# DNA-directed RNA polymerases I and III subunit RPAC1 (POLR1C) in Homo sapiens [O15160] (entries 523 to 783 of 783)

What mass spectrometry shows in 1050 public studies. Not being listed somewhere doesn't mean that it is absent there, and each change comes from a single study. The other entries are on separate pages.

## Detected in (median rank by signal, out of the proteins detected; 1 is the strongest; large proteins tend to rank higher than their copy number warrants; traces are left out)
  LM2 cells: rank 3200 of 7400 (1 study)
  colorectal tumor: rank 2900 of 6100 (3 studies, 2500 to 3200)
  colon: rank 2500 of 4600 (4 studies, 2200 to 3600)
  BT-20 cells: rank 2900 of 6000 (2 studies, 1400 to 4400)
  Ishikawa cells: rank 2800 of 5400 (2 studies, 1800 to 3700)
  lung microvascular endothelial cells: rank 2600 of 4600 (1 study)
  SeAx cells: rank 2200 of 3500 (1 study)
  dermal fibroblasts: rank 2900 of 5800 (7 studies, 2300 to 3800)
  liver endothelial cells: rank 3500 of 8400 (1 study)
  CD4+CCR6+ T cells: rank 2700 of 5000 (1 study)
  astrocytes: rank 2900 of 5600 (1 study)
  COR-L24 cells: rank 3500 of 8500 (1 study)
  bronchial epithelial cells (Homo sapiens with Severe acute respiratory syndrome-related coronavirus): rank 2800 of 5400 (1 study)
  Ewing sarcoma cells: rank 3300 of 7300 (1 study)
  T-ALL cells: rank 3300 of 7500 (1 study)
  primary hepatocytes: rank 2800 of 5400 (2 studies, 2700 to 3000)
  HFF-1 cells: rank 2800 of 5400 (3 studies, 800 to 3000)
  monocyte-derived macrophages: rank 3000 of 5800 (4 studies, 1800 to 3700)
  glioblastoma primary cells: rank 2200 of 3200 (1 study)
  hepatic stellate cells: rank 3100 of 6400 (1 study)
  enteroids: rank 3100 of 6300 (1 study)
  liver: rank 2900 of 5400 (6 studies, 1800 to 5000)
  lung adenocarcinoma cells: rank 3300 of 7100 (2 studies, 3200 to 3500)
  HFFF2 cells (Homo sapiens with Human betaherpesvirus 5): rank 3300 of 6800 (1 study)
  2-cell embryo: rank 3100 of 6100 (1 study)
  NCI-H929 cells: rank 3700 of 8500 (1 study)
  memory T cells: rank 2900 of 5500 (1 study)
  MFM223 and MDA-MB-231 cells: rank 3300 of 6900 (1 study)
  QH cells: rank 2400 of 3500 (1 study)
  bronchial epithelial cells (Homo sapiens with Severe acute respiratory syndrome coronavirus 2): rank 2900 of 5400 (1 study)
  bone marrow mesenchymal progenitor cells: rank 2400 of 3500 (1 study)
  induced regulatory T cells: rank 2400 of 3500 (1 study)
  embryoid bodies: rank 3400 of 7200 (1 study)
  coronary artery smooth muscle cells: rank 2400 of 3400 (1 study)
  ARPE-19 cells: rank 3300 of 6600 (2 studies, 2200 to 4300)
  patient-derived glioblastoma cells: rank 2600 of 4100 (1 study)
  microglia: rank 3400 of 7200 (1 study)
  valve interstitial cells: rank 3600 of 7600 (1 study)
  HPAF-II cells: rank 2900 of 4900 (1 study)
  MRC-5 cells (Homo sapiens with Simian adenovirus Y25 with Severe acute respiratory syndrome coronavirus 2): rank 3200 of 5900 (1 study)
  Capan-2 cells: rank 2900 of 4900 (1 study)
  DAOY cells: rank 3200 of 5900 (2 studies, 2100 to 4300)
  HaCaT cells (Homo sapiens with Human alphaherpesvirus 1): rank 3100 of 5800 (1 study)
  kidney tubular epithelial cells: rank 4000 of 9200 (1 study)
  RH36 cells: rank 2700 of 4300 (1 study)
  OKF6/TERT1 cells: rank 2700 of 4100 (1 study)
  D283 Med cells: rank 4100 of 9600 (1 study)
  oral squamous cell carcinoma: rank 2800 of 4600 (1 study)
  fibroblasts (Homo sapiens with Murine respirovirus): rank 3600 of 7300 (1 study)
  endometrium: rank 2700 of 4000 (1 study)
  colon mucosa: rank 3000 of 4900 (1 study)
  HSMM-C3 cells: rank 2700 of 4100 (1 study)
  nasal epithelium ALI culture (Homo sapiens with Severe acute respiratory syndrome coronavirus 2): rank 2800 of 4300 (1 study)
  ovarian clear cell carcinoma cells: rank 3400 of 6100 (1 study)
  HFFF-TERT fibroblasts (Homo sapiens with Vaccinia virus): rank 3600 of 6900 (2 studies, 3100 to 4100)
  nasal epithelium ALI culture: rank 2800 of 4300 (1 study)
  myotubes: rank 3000 of 4800 (1 study)
  MCF7 and T47D cells: rank 3800 of 7400 (1 study)
  breast: rank 3600 of 6600 (2 studies, 3500 to 3600)
  HFFF-TERT fibroblasts: rank 3700 of 6900 (2 studies, 3200 to 4100)
  pelvis: rank 3300 of 5400 (1 study)
  kidney tubulointerstitium: rank 3600 of 6800 (1 study)
  bronchoalveolar lavage fluid: rank 3000 of 4600 (1 study)
  HFFF-TERT fibroblasts (Homo sapiens with human cytomegalovirus): rank 3400 of 5800 (1 study)
  pelvis bone marrow: rank 3300 of 5500 (1 study)
  iPSC-derived midbrain dopaminergic neurons: rank 3700 of 6800 (2 studies, 3100 to 4300)
  mammary xenograft tumor (Homo sapiens with Mus musculus): rank 4100 of 8100 (1 study)
  vertebra: rank 3400 of 5700 (1 study)
  brain organoids (Homo sapiens with Oropouche virus): rank 3300 of 5200 (1 study)
  right atrium: rank 3300 of 5200 (1 study)
  germinal vesicle oocytes: rank 3600 of 6000 (1 study)
  tonsil: rank 3300 of 5000 (1 study)
  kidney: rank 3100 of 4500 (3 studies, 1900 to 3500)
  retinal pigment epithelium: rank 3900 of 7100 (1 study)
  intestinal epithelial cell monolayers: rank 3400 of 5500 (1 study)
  dentate gyrus: rank 3200 of 4900 (1 study)
  hepatocytes: rank 3300 of 5100 (3 studies, 2800 to 3400)
  urinary bladder: rank 3200 of 4600 (1 study)
  choroid plexus organoids: rank 3700 of 6300 (1 study)
  sperm: rank 3900 of 6800 (2 studies, 3100 to 4600)
  pancreatic stroma: rank 3400 of 5300 (1 study)
  MRC-5 cells: rank 3600 of 5900 (1 study)
  HFFF2 cells: rank 3900 of 6700 (1 study)
  lung tumor: rank 3600 of 5700 (4 studies, 2100 to 4200)
  iPSC-derived neural cells: rank 4400 of 8300 (1 study)
  pleura: rank 3600 of 5500 (1 study)
  craniopharyngioma: rank 3500 of 5300 (1 study)
  midbrain organoids: rank 3900 of 6300 (1 study)
  TIG-3 cells: rank 4000 of 6700 (1 study)
  adrenal gland: rank 4100 of 6900 (2 studies, 4000 to 4300)
  KM12L4a cells: rank 3700 of 5600 (1 study)
  metastatic pancreatic ductal adenocarcinoma tumor: rank 4300 of 7000 (1 study)
  foreskin fibroblasts: rank 4400 of 7200 (1 study)
  kidney cortex: rank 4100 of 6200 (1 study)
  prefrontal cortex: rank 4800 of 8500 (1 study)
  brain: rank 4300 of 6300 (1 study)
  proximal tubular epithelial cells: rank 4300 of 6400 (1 study)
  Mast97 cells: rank 5100 of 8700 (1 study)
  KCNR cells: rank 5200 of 8700 (1 study)
  iPSC-derived microglia: rank 4500 of 6700 (2 studies, 4500 to 4600)
  thoracic aorta: rank 4600 of 6800 (1 study)
  MAST109 cells: rank 5200 of 8700 (1 study)
  NCI-H660 cells: rank 5500 of 9500 (1 study)
  pancreatic tumor: rank 5100 of 8200 (2 studies, 4700 to 5500)
  iPSC-derived neuronal cells: rank 5000 of 7600 (1 study)

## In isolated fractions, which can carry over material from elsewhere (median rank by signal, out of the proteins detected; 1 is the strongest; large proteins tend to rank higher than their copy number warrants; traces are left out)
  HEK293 cells, exported nanoparticle-condensate complexes: rank 250 of 2500 (1 study)
  HEK293 cells, chromatin: rank 470 of 4500 (1 study)
  BEAS-2B cells, nucleus: rank 520 of 3600 (1 study)
  MDA-MB-231 cells, nucleus: rank 650 of 4600 (1 study)
  glioblastoma cells, mitochondria-associated membranes: rank 910 of 7500 (1 study)
  U2OS cells, chromatin: rank 660 of 3600 (2 studies, 520 to 790)
  BLaER1 cells, chromatin: rank 780 of 4800 (1 study)
  LNCaP cells, extracellular vesicles: rank 720 of 3800 (1 study)
  HEK293 cells, Sarkosyl-soluble fraction: rank 690 of 3300 (1 study)
  THP-1 macrophages, lipid droplets: rank 470 of 1600 (1 study)
  MDA-MB-231 cells, cytosol: rank 810 of 4200 (1 study)
  HEK293F cells, nucleus: rank 900 of 5100 (1 study)
  PC-3 cells, extracellular vesicles: rank 800 of 3600 (1 study)
  IMR-90 cells, insoluble fraction: rank 1200 of 7300 (1 study)
  U2OS cells, nucleus: rank 760 of 3100 (1 study)
  HAP1 cells, nucleus: rank 670 of 2400 (1 study)
  HEK293 cells, nucleoplasm: rank 930 of 4000 (1 study)
  U2OS cells, microtubule-enriched residue: rank 790 of 2800 (1 study)
  engineered vascular tissue, ECM-enriched extract (guanidine): rank 1400 of 7800 (1 study)
  HCT116 cells, nucleus: rank 1100 of 4700 (1 study)
  MDA-MB-231 cells, membranes: rank 1100 of 4300 (1 study)
  foreskin fibroblasts, nucleus: rank 1200 of 4500 (1 study)
  HEK293F cells, cytoplasm: rank 1400 of 5700 (1 study)
  iPSC-derived cardiac fibroblast matrix, decellularized extracellular matrix: rank 1500 of 5700 (1 study)
  NGP cells, plasma membrane: rank 1500 of 5500 (1 study)
  naive pluripotent stem cells, chromatin: rank 1600 of 5600 (1 study)
  IMR-90 cells, soluble fraction: rank 1900 of 7100 (1 study)

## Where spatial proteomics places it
  nucleus: U2OS cells, NCI-H2009 cells, HEK293 cells, SGBS preadipocytes, THP-1 cells, iNeurons

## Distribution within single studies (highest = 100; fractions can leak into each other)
  bone cancer cell lines 100, autonomic ganglia cancer cell lines 94, prostate cancer cell lines 85, biliary tract cancer cell lines 82, down to thyroid cancer cells 39
  HT-29 cells 100, induced pluripotent stem cells 66, RKO cells 56
  HL-60 cells 100, KG-1 cells 96, MOLM-13 cells 83, U-937 cells 80, down to MM1 cells 37
  KYSE-270 cells 100, TT cells 52, SU.86.86 cells 49, COR-L24 cells 20
  HLE cells 100, PH5CH hepatocytes 90, HLF cells 78, HepG2 cells 77, down to Huh7 cells 46
  A431 cells 100, K562 cells 80, SK-MEL-2 cells 69, Jurkat cells 66, down to LPS141 cells 39
  SW1990 cells 100, PANC-1 cells 87, HPAC cells 66, Panc 10.05 cells 66, down to MIA PaCa-2 cells 33
  K562 cells 100, A549 cells 53, HepG2 cells 46, HEK293 cells 33, down to GAMG cells 10
  PH5CH-LTm cells 100, PH5CM-LTb1 cells 89, HLE cells 76, PH5CH cells 68, down to Huh7 cells 35
  fractions of MDA-MB-231 cells: small extracellular vesicles 100, blebbisomes 47, motile vesicles 33, large extracellular vesicles 14

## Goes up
  actinomycin D + nutlin-3a vs untreated [human A549 lung carcinoma cells (lysate)]: 1.7-fold (n=3)
  HIV-1 and SARS-CoV-2 co-infection vs mock [primary human brain astrocytes cultured from healthy cortical tissue]: 1.4-fold (n=3)
  EBV infection (4 days) vs uninfected [primary B cells isolated from human peripheral blood and cultured]: 1.7-fold (n=3)
  EBV infection (7 days) vs uninfected [primary B cells isolated from human peripheral blood and cultured]: 1.5-fold (n=3)
  TNFa-mix vs untreated [human Caco-2 cells]: 1.6-fold (n=6)
  96 h after BCR stimulation vs before stimulation [primary chronic lymphocytic leukemia B cells from peripheral blood of patients, cultured ex vivo]: 1.6-fold (n=6)
  primary colorectal cancer tumour vs normal colon tissue [formalin-fixed paraffin-embedded tissue from colorectal cancer patients]: 1.9-fold (n=16)
  primary colorectal carcinoma vs normal adjacent mucosa [colon tissue of patients with metastatic colorectal cancer]: 2.5-fold (n=4)
  colorectal cancer tumor vs adjacent normal tissue [colon tissue from colorectal cancer patients]: 1.9-fold (n=45)
  colorectal adenocarcinoma vs matched benign colonic mucosa [colorectal adenocarcinoma tissue of colorectal cancer patients vs colonic mucosa of colorectal cancer patients]: 1.7-fold (n=15)
  heat shock vs control [crude chromatin fraction of human HEK293 cells]: 2.3-fold (n=3)
  heat shock followed by recovery vs control [crude chromatin fraction of human HEK293 cells]: 1.8-fold (n=3)
  HNF4A DNA-binding domain deletion vs wild type, at day 16 [immature hepatocytes (day 16 of differentiation) derived from human embryonic stem cells]: 1.5-fold (n=4)
  dengue virus 2 infection vs mock, in empty-vector control cells [human Huh7.5 hepatoma cells transduced with lentivirus]: 1.6-fold (n=5)
  iPSC 201B7 vs parental dermal fibroblasts [human induced pluripotent stem cells 201B7 vs human dermal fibroblasts HDF1388 in culture]: 1.7-fold (n=3)
  hepatocellular carcinoma tumor vs adjacent non-tumor tissue [liver tissue from patients with hepatocellular carcinoma]: 2.3-fold (n=124)
  stimulation (anti-CD3/CD28, IL-12, IL-18, 18 h) vs IL-2 only [IL-2 expanded human MAIT cells isolated from blood and cultured]: 1.7-fold (n=4)
  pancreatoblastoma vs normal [formalin-fixed paraffin-embedded pancreas tissue from people]: 1.8-fold (n=9)
  pancreatoblastoma vs acinar cell carcinoma [formalin-fixed paraffin-embedded pancreas tissue from people]: 1.8-fold (n=10)
  48 h after enzymatic dissociation vs undissociated monolayer [human induced pluripotent stem cell-derived retinal pigment epithelium monolayers]: 1.3-fold (n=3)
  chronic vs acute stimulation at day 6 [in vitro stimulated primary human T cells]: 2-fold (n=3)
  chronic vs acute stimulation at day 8 [in vitro stimulated primary human T cells]: 2.1-fold (n=3)
  reconditioning with whole blood vs decellularized [tissue-engineered human veins]: 1.4-fold (n=15)

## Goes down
  TWS119 (7 µmol/L) vs DMSO [chronically stimulated human primary CD8+ T cells expanded in culture]: 1.6-fold (n=3)
  day 25 vs day 0 of differentiation [human cerebral organoids derived from stem cells]: 1.4-fold (n=4)
  day 43 vs day 0 of differentiation [human cerebral organoids derived from stem cells]: 1.6-fold (n=4)
  day 70 vs day 0 of differentiation [human cerebral organoids derived from stem cells]: 2-fold (n=4)
  day 120 vs day 0 of differentiation [human cerebral organoids derived from stem cells]: 2.1-fold (n=4)
  differentiated cells vs stem cells [differentiated epithelial cells of human colon organoids grown in vitro vs stem cells of human colon organoids grown in vitro]: 1.5-fold (n=3)
  cortical organoids (IDMA medium) vs undifferentiated iPSCs [10-week cortical organoids differentiated from human induced pluripotent stem cells vs human induced pluripotent stem cells (UCLiOO017-A-1 line)]: 12-fold (n=3)
  cortical organoids (BrainPhys medium) vs undifferentiated iPSCs [10-week cortical organoids differentiated from human induced pluripotent stem cells vs human induced pluripotent stem cells (UCLiOO017-A-1 line)]: 20-fold (n=3)
  14 days of differentiation (PBS) vs undifferentiated [human neural stem cells differentiated in culture for 14 days vs human neural stem cells in culture]: 1.6-fold (n=3)
  90 days of differentiation vs undifferentiated stem cells [human neocortex-derived neuroepithelial stem cell cultures]: 2.2-fold (n=3)
  Q-VD-OPh vs DMSO vehicle [normal human epidermal keratinocytes cultured from neonatal foreskin]: 2.4-fold (n=3)
  chronic heat stress 39 °C for 4 days vs 37 °C, Hsp90β knockout [human HEK293T cells]: 1.5-fold (n=3)
  day 11 vs day 7 of culture [human hematopoietic stem cells cultured ex vivo]: 2.1-fold (n=4)
  day 12 of hepatogenic differentiation vs day 0 undifferentiated [human induced pluripotent stem cells undergoing hepatogenic differentiation]: 2.5-fold (n=4)
  day 12 of HC3X differentiation vs day 0 undifferentiated [human induced pluripotent stem cells undergoing hepatogenic differentiation]: 5.4-fold (n=4)
  day 7 vs day 0 of differentiation [human imBMEP-A immortalized bone marrow erythroid progenitor cells]: 2.5-fold (n=8)
  induced hepatocytes vs iPSCs, both control [induced hepatocytes differentiated from human iPSCs in culture vs human induced pluripotent stem cells]: 1.8-fold (n=5)
  Ngn2-induced neurons (18 days) vs hiPSCs [human hiPSC-derived Ngn2-induced neurons vs human hiPSCs]: 1.7-fold (n=2)
  day 1 vs day 0 of neuronal differentiation [H9 human embryonic stem cells differentiating into induced neurons by NGN2 induction]: 1.8-fold (n=2)
  day 2 vs day 0 of neuronal differentiation [H9 human embryonic stem cells differentiating into induced neurons by NGN2 induction]: 2.1-fold (n=2)
  day 4 vs day 0 of neuronal differentiation [H9 human embryonic stem cells differentiating into induced neurons by NGN2 induction]: 1.9-fold (n=2)
  day 6 vs day 0 of neuronal differentiation [H9 human embryonic stem cells differentiating into induced neurons by NGN2 induction]: 2.1-fold (n=2); this study has 3 more such comparisons
  day 40 neurons vs undifferentiated iPSCs [human iPSC-derived NGN2-induced glial-free excitatory neurons (igNeurons) differentiated from iPSCs]: quantified only in iPSC day 0 (n=3)
  day 7 of neuronal induction vs undifferentiated iPSCs [human iPSC-derived cells carrying doxycycline-inducible NGN2, cultured feeder-free]: 2.1-fold (n=3)
  day 14 of neuronal induction vs undifferentiated iPSCs [human iPSC-derived cells carrying doxycycline-inducible NGN2, cultured feeder-free]: 1.9-fold (n=3)
  day 60 vs day 5 of maturation, wild type [human iPSC-derived cardiomyocytes]: 7.6-fold (n=3)
  day 60 vs day 5 of maturation, cTnC D65A mutant [human iPSC-derived cardiomyocytes]: 5-fold (n=3)
  iPSC-derived endothelial cells (day 21) vs undifferentiated iPSCs [human iPSC-derived endothelial cells vs human induced pluripotent stem cells]: 2.2-fold (n=3)
  day 17 of differentiation vs day 0 [human induced pluripotent stem cells differentiated into keratinocytes in culture]: 1.7-fold (n=5)
  day 3 of neuronal differentiation vs undifferentiated iPSCs [human KOLF2.1J iPSCs differentiated into neurons in culture]: 1.6-fold (n=5)
  day 7 of neuronal differentiation vs undifferentiated iPSCs [human KOLF2.1J iPSCs differentiated into neurons in culture]: 2.2-fold (n=5)
  day 10 of neuronal differentiation vs undifferentiated iPSCs [human KOLF2.1J iPSCs differentiated into neurons in culture]: 2.3-fold (n=5)
  day 14 of neuronal differentiation vs undifferentiated iPSCs [human KOLF2.1J iPSCs differentiated into neurons in culture]: 2.5-fold (n=5); this study has 2 more such comparisons
  day 13 of differentiation vs day 0 iPSCs [human Ff-I01 iPSCs differentiated into hepatocyte-like cells in 2D culture]: 1.5-fold (n=3)
  day 17 of differentiation vs day 0 iPSCs [human Ff-I01 iPSCs differentiated into hepatocyte-like cells in 2D culture]: 2.3-fold (n=2)
  day 21 of differentiation vs day 0 iPSCs [human Ff-I01 iPSCs differentiated into hepatocyte-like cells in 2D culture]: 2.2-fold (n=3)
  apical-out suspension culture vs Matrigel culture, both in differentiation medium for 6 days [human jejunal enteroids derived from adult stem cells]: 3-fold (n=4)
  PMA vs untreated, in SNORD91A-inactivated cells [human K562 cells with SNORD91A gene inactivated]: 1.5-fold (n=4)
  heat shock (0 h recovery) vs mock shock [NP-40-soluble proteins of human K562 cells]: 1.3-fold (n=3)
  heat shock (2 h recovery) vs mock shock [NP-40-soluble proteins of human K562 cells]: 1.3-fold (n=3)
  lymphocyte-rich hepatocellular carcinoma vs adjacent normal tissue [formalin-fixed paraffin-embedded liver tissue from patients with hepatocellular carcinoma]: 2.4-fold (n=13)
  day 15 of differentiation vs day 0, wild type [human LUHMES cells differentiated towards neurons in culture]: 2.6-fold (n=3)
  palbociclib (7 days) vs DMSO, in serum-containing medium [human MDA-MB-231 breast cancer cells]: 1.5-fold (n=2)
  PMA (96 h) vs untreated [human MO3.13 oligodendroglial cell line]: 1.7-fold (n=3)
  5 uM brequinar (24 h) vs DMSO [human PaTu-8902 pancreatic cancer cells]: 1.4-fold (n=3)
  500 nM brequinar (7 days) vs DMSO [human PaTu-8902 pancreatic cancer cells]: 1.7-fold (n=3)
  5 uM brequinar (7 days) vs DMSO [human PaTu-8902 pancreatic cancer cells]: 1.7-fold (n=3)
  day 8 vs day 0 of neuronal induction, 2D culture [human ReNcell neural stem cells differentiated into neurons]: 2-fold (n=2)
  day 18 vs day 0 of neuronal induction, 2D culture [human ReNcell neural stem cells differentiated into neurons]: 1.7-fold (n=2)
  retinoic acid then retinoic acid plus TPA in 10% FBS for 6 days vs undifferentiated [human SH-SY5Y neuroblastoma cells]: 1.9-fold (n=3)
  retinoic acid in 3% FBS for 6 days vs undifferentiated [human SH-SY5Y neuroblastoma cells]: 1.7-fold (n=3)
  hypoxia vs normoxia, both at pH 6.4 [human SW1222 colorectal cancer cells]: 1.6-fold (n=3)
  TNF plus cycloheximide (24 h) vs before treatment [culture supernatant of human THP-1 cells]: 1.6-fold (n=4)
  PMA-differentiated M0 macrophages vs undifferentiated THP-1 monocytes [PMA-differentiated human THP-1 macrophages vs human THP-1 cells]: 1.6-fold (n=3)
  aging vs control [human WI-38 fibroblast cells]: 1.6-fold

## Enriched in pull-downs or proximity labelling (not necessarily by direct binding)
  PIH1D1 BioID vs EGFP BioID, with FBS [streptavidin pull-downs of BioID-labelled proteins from human Flp-In T-REx 293 cells]: 2.1-fold (n=3)
  UXT BioID vs EGFP BioID, with FBS [streptavidin pull-downs of BioID-labelled proteins from human Flp-In T-REx 293 cells]: 7.2-fold (n=3)
  UXT BioID vs EGFP BioID, starvation [streptavidin pull-downs of BioID-labelled proteins from human Flp-In T-REx 293 cells]: 6.9-fold (n=3)
  RNA pol I (RP4194) immunoprecipitation vs normal IgG control [anti-RNA polymerase I (RP4194) immunoprecipitates from nucleoli of human HCT116 cells]: 36-fold (n=4)
  DDX5 IP vs IgG IP, mock-infected [anti-DDX5 immunoprecipitates from human HCT116 cells]: quantified only in Mock DDX5 (n=2)
  DDX5 IP vs IgG IP, SINV-infected [anti-DDX5 immunoprecipitates from human HCT116 cells]: quantified only in SINV DDX5 (n=3)
  wild-type FUBI-eS30-StHA pull-down vs HASt-GFP pull-down [StrepTactin pull-downs from human HEK293 Flp-In T-REx cells]: quantified only in FUBI-eS30 WT (n=3)
  FLAG-POLR3B wild type pull-down vs empty FLAG vector, both with riluzole [anti-FLAG pull-downs from human HEK293 cells transfected with FLAG-tagged constructs]: 400-fold (n=3)
  FLAG-POLR3B R103H pull-down vs empty FLAG vector, both with riluzole [anti-FLAG pull-downs from human HEK293 cells transfected with FLAG-tagged constructs]: 190-fold (n=3)
  PKA C alpha W197R pull-down vs negative control [anti-FLAG pull-downs from human HEK293 cells]: quantified only in PKA Ca W197R (n=2)
  wild-type URI1-FLAG pull-down vs empty FLAG vector [anti-FLAG pull-downs from human HEK293T cells]: quantified only in URI1 WT (n=3)
  nucleosome pull-down vs empty beads [streptavidin-bead pull-downs from human HEK293T cell lysate]: 35-fold (n=3)
  chromatosome (unmodified H1.2) pull-down vs empty beads [streptavidin-bead pull-downs from human HEK293T cell lysate]: 17-fold (n=3)
  wild-type ZFP36L1-APEX2 pull-down vs GFP-APEX2 control [streptavidin pull-downs of APEX2-labelled proteins from human HEK293T cells expressing APEX2 fusion constructs]: 2.5-fold (n=3)
  Flag-p62 pull-down vs empty vector pull-down [anti-Flag pull-downs from human HEK293T cells]: 5.2-fold (n=3)
  BBS6-GFP pull-down vs GFP alone [anti-GFP pull-downs from human HEK293T cells transfected with GFP constructs]: quantified only in BBS6 bait (n=4)
  double-stranded DNA oligomer 033 pull-down vs beads only [lysates of interferon-treated, differentiated HBV-replicating HepG2H1.3 cells, pulled down with streptavidin beads]: quantified only in dsDNA 033 (n=4)
  His-VHHp62 pull-down vs beads without VHHp62 [anti-His magnetic bead pull-downs from lysates of human Huh7 cells]: 2.7-fold (n=3)
  GFP-USP7 pull-down vs GFP alone [anti-GFP pull-downs from human K562 cells]: quantified only in GFP-USP7 (n=3)
  anti-BCOR pull-down vs rabbit IgG, DMSO-treated cells [RIME pull-downs from human OCI-Ly7 lymphoma cells]: quantified only in BCOR DMSO (n=4)
  TurboID-TRIM52 pull-down vs TurboID-EGFP pull-down, both untreated [streptavidin pull-downs of biotinylated proteins from human RKO cells expressing TurboID-TRIM52 vs streptavidin pull-downs of biotinylated proteins from human RKO cells expressing TurboID-EGFP]: 6.6-fold (n=3)
  StcE E447D pull-down vs unenriched lysate [StcE E447D mucin pull-downs from human SK-BR-3 breast cancer cell lysate vs human SK-BR-3 breast cancer cell lysate]: 11-fold (n=3)
  poly(I:C) vs poly(C) [nucleic acid affinity pull-downs from lysates of human THP-1 cells]: quantified only in poly(I:C) (n=4)
  double-stranded ISD vs single-stranded ISD DNA [nucleic acid affinity pull-downs from lysates of human THP-1 cells]: 12-fold (n=3)

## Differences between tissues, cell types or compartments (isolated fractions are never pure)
  embryonal carcinoma cells vs foreskin fibroblasts [Homo sapiens]: quantified only in EC cells (n=3)
  primary adipocytes vs stromal vascular fraction [Homo sapiens]: 1.9-fold higher (n=7)
  nucleus vs cytosol, resting cells [Homo sapiens CD4+ T cells]: 1.8-fold higher (n=3)
  nucleus vs cytoplasm in mock-infected cells [Homo sapiens cultured cells]: 4.8-fold higher (n=4)
  supermeres vs extracellular vesicle pellet, 2D culture [conditioned medium of human DiFi colorectal cancer cells]: quantified only in EV pellet 2D (n=3)
  supermeres vs extracellular vesicle pellet, 3D culture [conditioned medium of human DiFi colorectal cancer cells]: quantified only in EV pellet 3D (n=3)
  fibroblasts vs iPSCs [Homo sapiens]: 1.4-fold lower (n=3)
  nuclear vs cytoplasmic fraction, mock-infected [Homo sapiens foreskin fibroblasts]: 3.3-fold higher (n=3)
  HCT116 vs HCT15 cells, both with BSA vehicle [Homo sapiens]: 1.6-fold higher (n=6)
  nuclear fraction vs cytoplasmic fraction [Homo sapiens HEK293F cells]: 2.1-fold higher (n=4)
  HT-29 cells vs iPSCs [Homo sapiens]: 1.5-fold higher (n=3)
  Huh-7 Lunet hepatoma cells vs HEK293 cells [Homo sapiens]: 2.4-fold lower (n=4)
  KURAMOCHI vs OVSAHO cells [Homo sapiens]: 1.8-fold lower (n=6)
  MoVes vs small EVs [extracellular vesicles from human MDA-MB-231 breast cancer cells]: 2.8-fold lower (n=3)
  hSYN1::dTomato+ neurons vs SOX2::EGFP+ progenitors at day 40 [Homo sapiens]: 1.3-fold lower (n=3)
  SCC-25 cells vs HSC-6 cells [Homo sapiens]: 1.5-fold lower (n=3)